## TPS7 Probable alpha,alpha-trehalose-phosphate synthase [UDP-forming] 7, Arabidopsis thaliana

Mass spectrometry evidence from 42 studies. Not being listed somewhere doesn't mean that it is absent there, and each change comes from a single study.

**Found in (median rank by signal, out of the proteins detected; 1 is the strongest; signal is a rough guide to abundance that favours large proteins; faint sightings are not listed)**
  cell suspension culture; no. 850 of 4800 (1 study)
  root; no. 1300 of 5700 (6 studies, 330 to 2100)
  whole plant; no. 1300 of 4800 (4 studies, 1100 to 6300)
  leaf epidermis; no. 1200 of 3700 (1 study)
  leaf epidermis (Arabidopsis thaliana with Fusarium graminearum); no. 1200 of 3600 (1 study)
  seed; no. 1900 of 7800 (1 study)
  shoot; no. 1500 of 4400 (5 studies, 1000 to 2300)
  seedling; no. 1600 of 4300 (13 studies, middle half 1400 to 1900)
  mature pollen; no. 1500 of 3700 (1 study)
  seedling (Arabidopsis thaliana with Actinacidiphila cocklensis); no. 1300 of 2400 (1 study)
  cultured cells; no. 1600 of 3500 (3 studies, 1400 to 1800)
  seedling (Arabidopsis thaliana with Actinacidiphila bryophytorum); no. 1300 of 2400 (1 study)
  leaf; no. 1600 of 3100 (5 studies, 1100 to 1900)

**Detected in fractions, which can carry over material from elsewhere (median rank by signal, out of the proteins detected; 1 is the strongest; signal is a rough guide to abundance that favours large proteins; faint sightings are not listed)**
  cell suspension culture, soluble fraction; no. 710 of 6000 (1 study)
  seed, polysomes; no. 1700 of 6400 (1 study)
  seed, monosomes; no. 1800 of 6300 (1 study)

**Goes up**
  whole Arabidopsis thaliana plants | var1-1 mutant vs wild type, under cold stress at 12 °C | 1.5-fold (n=3)
  Arabidopsis thaliana plants | carbon starvation vs control with carbon, in atg5 knockout | 1.6-fold (n=4)

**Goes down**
  seeds of Arabidopsis thaliana accession Cvi-0 vs seeds of Arabidopsis thaliana accession Col-0 | Cvi-0 vs Col-0, imbibed seeds, monosomal fraction | 2.6-fold (n=3)

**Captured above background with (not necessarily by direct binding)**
  GFP-trap pull-downs from rosette leaves of Arabidopsis thaliana 6 h after Pf0-1 avrRps4 infiltration | YFP-PAD4 pull-down vs YFP alone | 3.2-fold (n=4)
  anti-GFP pull-downs from leaves of adult Arabidopsis thaliana plants inoculated with Pseudomonas syringae pv. tomato DC3000 (HopZ1a) | YFP-RH3 pull-down vs untransformed control, Pst DC3000 (HopZ1a) inoculated | 2.9-fold (n=3)
  transgenic Arabidopsis thaliana seedlings expressing TurboID fusions, grown 16 days on 14N or 15N medium | BIN2-YFP-TurboID vs YFP-YFP-TurboID proximity labeling | 4.4-fold (n=2)
  click-enriched newly synthesized proteins from Arabidopsis thaliana seedlings | AHA-labelled click enrichment vs no-AHA control | 2.8-fold (n=4)
  streptavidin pull-downs from 7-day-old Arabidopsis thaliana seedlings expressing TurboID-Venus-ROP6 vs streptavidin pull-downs from 7-day-old Arabidopsis thaliana seedlings expressing TurboID-YFP | TurboID-ROP6 pull-down vs TurboID-YFP alone, both mock-treated | 5.8-fold (n=3)

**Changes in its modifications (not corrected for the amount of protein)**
  K380 ubiquitination (K-ε-GG) (Q9LMI0): 10-day-old Arabidopsis thaliana seedlings | dexamethasone (10 µM, 6 h, VND7 induction) vs mock, in VND7-VP16-GR line | 2.8-fold lower (n=4)
  S54 phosphorylation (Q9LMI0): Arabidopsis thaliana suspension cell cultures | phosphate vs phosphate-starved | 2.5-fold lower (n=4)